# LOC100306201 (Bet_v_1 domain-containing protein) in Glycine max

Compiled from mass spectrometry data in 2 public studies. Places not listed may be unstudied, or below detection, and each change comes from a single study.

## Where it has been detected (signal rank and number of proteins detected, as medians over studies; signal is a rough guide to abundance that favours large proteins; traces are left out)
• root — rank 1400 of 5500 (1 study)
• leaf — rank 1800 of 7200 (1 study)

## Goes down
• flooding (2 days) vs non-flooded, in wild type [roots including hypocotyl of 4-day-old soybean seedlings, cultivar Enrei]: 2.1× (n=3)